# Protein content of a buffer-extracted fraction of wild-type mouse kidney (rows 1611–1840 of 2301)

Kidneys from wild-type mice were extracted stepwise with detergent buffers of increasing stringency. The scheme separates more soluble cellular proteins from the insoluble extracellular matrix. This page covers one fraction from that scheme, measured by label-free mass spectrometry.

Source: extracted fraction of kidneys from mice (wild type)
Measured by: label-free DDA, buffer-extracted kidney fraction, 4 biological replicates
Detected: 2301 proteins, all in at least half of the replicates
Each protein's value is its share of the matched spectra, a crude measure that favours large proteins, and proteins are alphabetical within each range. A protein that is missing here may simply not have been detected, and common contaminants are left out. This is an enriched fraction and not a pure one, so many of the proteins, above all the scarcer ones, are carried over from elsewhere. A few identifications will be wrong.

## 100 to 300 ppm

| gene name | description | annotated in |
| --- | --- | --- |
| Abhd3 | Phospholipase ABHD3 | membrane |
| Acin1 | Apoptotic chromatin condensation inducer in the nucleus | nucleus and nucleoplasm |
| Acsl4 | Long-chain-fatty-acid--CoA ligase 4 | mitochondrion and peroxisome |
| Acyp1 | Acylphosphatase-1 |  |
| Aoc3/Aoc2 | Amine oxidase [copper-containing] 3 | cell membrane |
| Atp11c | Phospholipid-transporting ATPase 11C | cell membrane and endoplasmic reticulum |
| Atp7a | Copper-transporting ATPase 1 | Golgi and cell membrane |
| Btf3l4 | Transcription factor BTF3 homolog 4 |  |
| C1galt1c1 | C1GALT1-specific chaperone 1 | membrane |
| Ca12 | Carbonic anhydrase 12 | membrane and cell membrane |
| Ca14 | Carbonic anhydrase 14 | membrane |
| Ca15 | Carbonic anhydrase 15 | secreted |
| Ccdc51 | Mitochondrial potassium channel | mitochondrion |
| Cd36 | Platelet glycoprotein 4 | cell membrane and apical cell membrane |
| Cnpy2 | Protein canopy homolog 2 | endoplasmic reticulum |
| Coq9 | Ubiquinone biosynthesis protein COQ9, mitochondrial | mitochondrion |
| Cox20 | Cytochrome c oxidase assembly protein COX20, mitochondrial | mitochondrion |
| Csde1 | Cold shock domain-containing protein E1 | cytoplasm and stress granule |
| Ctsl | Procathepsin L | lysosome and apical cell membrane |
| Ddx23 | RNA helicase |  |
| Dpp7 | Dipeptidyl peptidase 2 | lysosome and cytoplasmic vesicle |
| Echdc3 | Enoyl-CoA hydratase domain-containing protein 3, mitochondrial | mitochondrion |
| Efr3a | Protein EFR3 homolog A | cell membrane and cytoplasm |
| Egfr | Epidermal growth factor receptor | cell membrane and endoplasmic reticulum |
| Eif3d | Eukaryotic translation initiation factor 3 subunit D | cytoplasm |
| Endog | Endonuclease G, mitochondrial | mitochondrion |
| Epb41l5/Epb41l4b | Band 4.1-like protein 5 | cytoplasm and cell junction |
| Fhl2 | Four and a half LIM domains protein 2 | cytoplasm and nucleus |
| Fxr2 | RNA-binding protein FXR2 | cytoplasm and cytoplasmic ribonucleoprotein granule |
| G6pd2/G6pdx | Glucose-6-phosphate 1-dehydrogenase 2 | cytoplasm and cytosol |
| Ggact | Gamma-glutamylaminecyclotransferase |  |
| Gm2a | Ganglioside GM2 activator | lysosome |
| Gpaa1 | GPI-anchor transamidase component GPAA1 | endoplasmic reticulum |
| Hacd2 | Very-long-chain (3R)-3-hydroxyacyl-CoA dehydratase 2 | endoplasmic reticulum |
| Hacd3 | Very-long-chain (3R)-3-hydroxyacyl-CoA dehydratase 3 | endoplasmic reticulum |
| Hnrnpdl | Heterogeneous nuclear ribonucleoprotein D-like | nucleus and cytoplasm |
| Icam1 | Intercellular adhesion molecule 1 | membrane |
| Ilk | Scaffold protein ILK | cell junction and focal adhesion |
| Itga3 | Integrin alpha-3 | cell membrane and cell projection |
| Kctd16/Kctd12 | BTB/POZ domain-containing protein KCTD16 | presynaptic cell membrane and postsynaptic cell membrane |
| Khdrbs1/Khdrbs2 | KH domain-containing, RNA-binding, signal transduction-associated protein 1 | nucleus and cytoplasm |
| Kiaa2013 | Uncharacterized protein KIAA2013 | membrane |
| Kpna4/Kpna3 | Importin subunit alpha-3 | cytoplasm and nucleus |
| Lgals3bp | Galectin-3-binding protein | secreted and extracellular space |
| Lrp1 | Prolow-density lipoprotein receptor-related protein 1 | cell membrane and membrane |
| Man1a1 | Mannosyl-oligosaccharide 1,2-alpha-mannosidase IA | Golgi |
| Me2 | NAD-dependent malic enzyme, mitochondrial | mitochondrion |
| Mrpl33 | Large ribosomal subunit protein bL33m | mitochondrion |
| Mrpl43 | Large ribosomal subunit protein mL43 | mitochondrion |
| Mrpl53 | Large ribosomal subunit protein mL53 | mitochondrion |
| Mrpl58 | Large ribosomal subunit protein mL62 | mitochondrion |
| Mrps35 | Small ribosomal subunit protein mS35 | mitochondrion |
| Mrps7 | Small ribosomal subunit protein uS7m | mitochondrion |
| Mtrex | Exosome RNA helicase MTR4 | nucleus and nucleoplasm |
| Mup18 | Major urinary protein 18 | secreted |
| Ndufb1 | NADH dehydrogenase [ubiquinone] 1 beta subcomplex subunit 1 | mitochondrion |
| Ndufb3 | NADH dehydrogenase [ubiquinone] 1 beta subcomplex subunit 3 | mitochondrion |
| Nptn | Neuroplastin | cell membrane and postsynaptic density |
| Nsfl1c | NSFL1 cofactor p47 | nucleus and Golgi |
| Nup43 | Nucleoporin Nup43 | chromosome and centromere |
| Nup54 | Nuclear pore complex protein Nup54 | nucleus and nuclear pore complex |
| Odr4 | Protein odr-4 homolog | membrane |
| Opa3 | Optic atrophy 3 protein homolog | mitochondrion |
| Pex14 | Peroxisomal membrane protein PEX14 | peroxisome |
| Pigg | Phosphatidylinositol glycan anchor biosynthesis, class G |  |
| Plau | Urokinase-type plasminogen activator | secreted |
| Plxdc2 | Plexin domain-containing protein 2 | membrane |
| Prkar2a | cAMP-dependent protein kinase type II-alpha regulatory subunit | cytoplasm and cell membrane |
| Psmc3 | 26S proteasome regulatory subunit 6A | cytoplasm and nucleus |
| Ptpra | Receptor-type tyrosine-protein phosphatase alpha | cell membrane and cell junction |
| Ptprk | Receptor-type tyrosine-protein phosphatase kappa | membrane |
| Pycr3 | Pyrroline-5-carboxylate reductase 3 | cytoplasm |
| Pygb | Glycogen phosphorylase, brain form |  |
| Rab5a | Ras-related protein Rab-5A | cell membrane and early endosome membrane |
| Rbmxl1 | RNA binding motif protein, X-linked-like-1 | nucleus |
| Rer1 | Protein RER1 | Golgi |
| Rnaset2a/Rnaset2b | Ribonuclease T2-A | secreted and lysosome |
| Rpl19 | Large ribosomal subunit protein eL19 | cytoplasm |
| Rpl31 | Large ribosomal subunit protein eL31 | cytoplasm |
| Rragb/Rraga | Ras-related GTP-binding protein B | cytoplasm and lysosome |
| Ruvbl2 | RuvB-like 2 | nucleus and nucleoplasm |
| Sccpdh | Saccharopine dehydrogenase-like oxidoreductase |  |
| Sec22b | Vesicle-trafficking protein SEC22b | endoplasmic reticulum and Golgi |
| Sec23ip | SEC23-interacting protein | cytoplasmic vesicle and copii-coated vesicle membrane |
| Sec61a1/Sec61a2 | Protein transport protein Sec61 subunit alpha isoform 1 | endoplasmic reticulum |
| Sec61g | Protein transport protein Sec61 subunit gamma | endoplasmic reticulum |
| Sf3b1 | Splicing factor 3B subunit 1 | nucleus |
| Sirt2 | NAD-dependent protein deacetylase sirtuin-2 | nucleus and cytoplasm |
| Slc13a2 | Solute carrier family 13 member 2 | apical cell membrane |
| Slc22a21/Slc22a5 | Solute carrier family 22 member 21 | peroxisome |
| Slc44a4 | Choline transporter-like protein 4 | membrane and apical cell membrane |
| Slc7a9 | b(0,+)-type amino acid transporter 1 | apical cell membrane |
| Snrpg | Small nuclear ribonucleoprotein G | cytoplasm and cytosol |
| Spcs3 | Signal peptidase complex subunit 3 | endoplasmic reticulum |
| Spryd4 | SPRY domain-containing protein 4 |  |
| Strn3 | Striatin-3 | cytoplasm and membrane |
| Stx3 | Syntaxin-3 | membrane and photoreceptor inner segment |
| Them6 | Protein THEM6 | secreted |
| Timm29 | Mitochondrial import inner membrane translocase subunit Tim29 | mitochondrion |
| Tjp1 | Tight junction protein 1 | cell membrane and cell junction |
| Tm9sf4 | Transmembrane 9 superfamily member 4 | membrane and Golgi |
| Tmed1 | Transmembrane emp24 domain-containing protein 1 | cell membrane and endoplasmic reticulum |
| Tmem11 | Transmembrane protein 11, mitochondrial | mitochondrion |
| Tmem205 | Transmembrane protein 205 | membrane |
| Tmpo | Lamina-associated polypeptide 2, isoforms beta/delta/epsilon/gamma | nucleus and chromosome |
| Tmx1 | Thioredoxin-related transmembrane protein 1 | endoplasmic reticulum and mitochondrion |
| Trmt10c | tRNA methyltransferase 10 homolog C | mitochondrion |
| Tspan8 | Tetraspanin-8 | cell membrane |
| Uap1l1/Uap1 | UDP-N-acetylhexosamine pyrophosphorylase-like protein 1 |  |
| Ucp1 | Mitochondrial brown fat uncoupling protein 1 | mitochondrion |
| Ugp2 | UTP--glucose-1-phosphate uridylyltransferase | cytoplasm |
| Vps4b | Vacuolar protein sorting-associated protein 4B | late endosome membrane |
| Vtn | Vitronectin | secreted and extracellular space |

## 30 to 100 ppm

| symbol | description | annotated in |
| --- | --- | --- |
| Abcb1b/Abcb1a | ATP-dependent translocase ABCB1 | cell membrane and apical cell membrane |
| Abhd6 | Monoacylglycerol lipase ABHD6 | late endosome membrane and lysosome |
| Ago4/Ago2 | Protein argonaute-4 | cytoplasm and p-body |
| Agpat1 | 1-acyl-sn-glycerol-3-phosphate acyltransferase alpha | endoplasmic reticulum |
| Ahnak | AHNAK nucleoprotein |  |
| Aimp1 | Aminoacyl tRNA synthase complex-interacting multifunctional protein 1 | nucleus and cytoplasm |
| Ankfy1 | Rabankyrin-5 | cytoplasm and endosome membrane |
| Ano10 | Anoctamin-10 | cell membrane |
| Anp32a/Anp32c | Acidic leucine-rich nuclear phosphoprotein 32 family member A | nucleus and cytoplasm |
| Arf4 | ADP-ribosylation factor 4 | Golgi and membrane |
| Armc1 | Armadillo repeat-containing protein 1 | cytoplasm and mitochondrion |
| Arpc5 | Actin-related protein 2/3 complex subunit 5 | cytoplasm and cytoskeleton |
| Atp2b4 | Plasma membrane calcium-transporting ATPase 4 | membrane and cell projection |
| Atp6v1g3 | V-type proton ATPase subunit G 3 |  |
| Bad | Bcl2-associated agonist of cell death | mitochondrion and cytoplasm |
| Btf3 | Transcription factor BTF3 | cytoplasm and nucleus |
| Caprin1 | Caprin-1 | cytoplasm and cytoplasmic ribonucleoprotein granule |
| Cask | Peripheral plasma membrane protein CASK | nucleus and cytoplasm |
| Ccdc127 | Coiled-coil domain-containing protein 127 |  |
| Cd151 | CD151 antigen | cell membrane |
| Cfl2 | Cofilin-2 | nucleus and cytoplasm |
| Clcnka | Chloride channel protein ClC-Ka | basolateral cell membrane |
| Cldn8 | Claudin-8 | cell junction and tight junction |
| Comtd1 | Catechol O-methyltransferase domain-containing protein 1 | membrane |
| Cpsf6 | Cleavage and polyadenylation specificity factor subunit 6 | nucleus and nucleoplasm |
| Csnk1a1 | Casein kinase I isoform alpha | cytoplasm and cytoskeleton |
| Cybc1 | Cytochrome b-245 chaperone 1 | endoplasmic reticulum |
| Cyfip1 | Cytoplasmic FMR1-interacting protein 1 | cytoplasm and perinuclear region |
| Dnm1l | Dynamin-1-like protein | cytoplasm and cytosol |
| Dysf | Dysferlin |  |
| Eif2s2 | Eukaryotic translation initiation factor 2 subunit 2 | cytoplasm and cytosol |
| Esyt2 | Extended synaptotagmin-2 | cell membrane and endoplasmic reticulum |
| Fam3c | Protein FAM3C | secreted and cytoplasmic vesicle |
| Farsa | Phenylalanine--tRNA ligase alpha subunit | cytoplasm |
| Fkbp3 | Peptidyl-prolyl cis-trans isomerase FKBP3 | nucleus |
| Flot2 | Flotillin-2 | cell membrane and membrane |
| Fus | RNA-binding protein FUS | nucleus |
| Golgb1 | Golgin B1 |  |
| Gphn | Gephyrin | postsynaptic cell membrane and cell membrane |
| Grsf1 | G-rich sequence factor 1 | mitochondrion |
| Gsto1/Gsto2 | Glutathione S-transferase omega-1 | cytoplasm and cytosol |
| H1-2/H1-3/H1-6 | Histone H1.2 | nucleus and chromosome |
| Hdgf | Hepatoma-derived growth factor | nucleus and cytoplasm |
| Hsdl1 | Inactive hydroxysteroid dehydrogenase-like protein 1 | mitochondrion |
| Icmt | Protein-S-isoprenylcysteine O-methyltransferase | endoplasmic reticulum |
| Insr | Insulin receptor | cell membrane and recycling endosome membrane |
| Itgb6 | Integrin beta-6 | cell membrane and cell junction |
| Lman2l | VIP36-like protein | endoplasmic reticulum and Golgi |
| Mboat7 | Membrane-bound acylglycerophosphatidylinositol O-acyltransferase MBOAT7 | endoplasmic reticulum |
| Mcu | Calcium uniporter protein, mitochondrial | mitochondrion |
| Mgll | Monoglyceride lipase | cytoplasm and cytosol |
| Mmgt1 | ER membrane protein complex subunit 5 | endoplasmic reticulum and Golgi |
| Mpc1 | Mitochondrial pyruvate carrier 1 | mitochondrion |
| Mpp7 | MAGUK p55 subfamily member 7 | membrane and lateral cell membrane |
| Mrpl20 | Large ribosomal subunit protein bL20m | mitochondrion |
| Mrpl21 | Large ribosomal subunit protein bL21m | mitochondrion |
| Mrpl32 | Large ribosomal subunit protein bL32m | mitochondrion |
| Msi1/Msi2 | RNA-binding protein Musashi homolog 1 | cytoplasm and nucleus |
| Mtdh | Protein LYRIC | endoplasmic reticulum and nucleus |
| Mydgf | Myeloid-derived growth factor | secreted and endoplasmic reticulum |
| Mylk | Myosin light chain kinase, smooth muscle | cytoplasm and cell projection |
| Napg | Gamma-soluble NSF attachment protein | membrane and Golgi |
| Nbas | Neuroblastoma amplified sequence |  |
| Ndufaf3 | NADH dehydrogenase [ubiquinone] 1 alpha subcomplex assembly factor 3 | nucleus and mitochondrion |
| Nop56 | Nucleolar protein 56 | nucleus and nucleolus |
| Nqo1 | NAD(P)H dehydrogenase [quinone] 1 | cytoplasm and cytosol |
| Ogdhl | oxoglutarate dehydrogenase (succinyl-transferring) |  |
| Ostc | Oligosaccharyltransferase complex subunit OSTC | endoplasmic reticulum and membrane |
| Pals2/Mpp2 | Protein PALS2 | membrane |
| Pars2 | Probable proline--tRNA ligase, mitochondrial | mitochondrion |
| Pcyt1a/Pcyt1b | Choline-phosphate cytidylyltransferase A | cytoplasm and cytosol |
| Pdp2 | [Pyruvate dehydrogenase [acetyl-transferring]]-phosphatase 2, mitochondrial | mitochondrion |
| Pfkp | ATP-dependent 6-phosphofructokinase, platelet type | cytoplasm |
| Plscr2 | Phospholipid scramblase 2 | membrane |
| Pnpo | Pyridoxine-5'-phosphate oxidase |  |
| Pon3 | Serum paraoxonase/lactonase 3 | secreted and extracellular space |
| Prcp | Lysosomal Pro-X carboxypeptidase | lysosome |
| Psmd12 | 26S proteasome non-ATPase regulatory subunit 12 |  |
| Ptbp3 | Polypyrimidine tract-binding protein 3 |  |
| Ptpmt1 | Phosphatidylglycerophosphatase and protein-tyrosine phosphatase 1 | mitochondrion |
| Ptprj | Receptor-type tyrosine-protein phosphatase eta | cell membrane and cell projection |
| Rab27b | Ras-related protein Rab-27B | membrane and late endosome |
| Rab29/Rab32 | Ras-related protein Rab-7L1 | cell membrane and cytoplasm |
| Rbbp9 | Serine hydrolase RBBP9 |  |
| Rdh11 | Retinol dehydrogenase 11 | endoplasmic reticulum |
| Reg3g | Regenerating islet-derived protein 3-gamma | secreted and cytoplasm |
| Scfd1 | Sec1 family domain-containing protein 1 | cytoplasm and endoplasmic reticulum |
| Sec24b | SEC24 homolog B, COPII coat complex component |  |
| Sel1l | Protein sel-1 homolog 1 | endoplasmic reticulum |
| Sephs2 | Selenide, water dikinase 2 |  |
| Slc16a1 | Monocarboxylate transporter 1 | cell membrane and basolateral cell membrane |
| Slc22a27 | Solute carrier family 22 member 27 | cell membrane |
| Slc25a22 | Solute carrier family 25 (mitochondrial carrier, glutamate), member 22 |  |
| Slc25a30 | Kidney mitochondrial carrier protein 1 | mitochondrion |
| Slc6a2/Slc6a12 | Sodium-dependent noradrenaline transporter | cell membrane and cell projection |
| Slc6a6 | Sodium- and chloride-dependent taurine transporter | cell membrane |
| Sptlc1 | Serine palmitoyltransferase 1 | endoplasmic reticulum |
| Srsf4 | Serine/arginine-rich splicing factor 4 | nucleus |
| St14 | Suppressor of tumorigenicity 14 protein homolog | membrane |
| Surf4 | Surfeit locus protein 4 | endoplasmic reticulum and Golgi |
| Tapt1 | Transmembrane anterior posterior transformation protein 1 | cytoplasm and cytoskeleton |
| Timm22 | Mitochondrial import inner membrane translocase subunit Tim22 | mitochondrion |
| Tm2d3 | TM2 domain-containing protein 3 | membrane |
| Tmem120a | Transmembrane protein 120A | cell membrane and nucleus |
| Tmem126a | Transmembrane protein 126A | mitochondrion |
| Tmem126b | Complex I assembly factor TMEM126B, mitochondrial | mitochondrion |
| Tollip | Toll-interacting protein | cytoplasm and endosome |
| Tomm22 | Mitochondrial import receptor subunit TOM22 homolog | mitochondrion |
| Tpmt | Thiopurine S-methyltransferase | cytoplasm |
| Trim28 | Transcription intermediary factor 1-beta | nucleus |
| Tspan14 | Tetraspanin-14 | cell membrane |
| Tspan33 | Tetraspanin-33 | cell membrane and cell junction |
| Ttc38 | Tetratricopeptide repeat protein 38 |  |
| Twf1 | Twinfilin-1 | cytoplasm and cytoskeleton |
| Txndc17 | Thioredoxin domain-containing protein 17 | cytoplasm |
| U2surp | U2 snRNP-associated SURP motif-containing protein | nucleus |
| Znf22 | Zinc finger protein 22 | nucleus |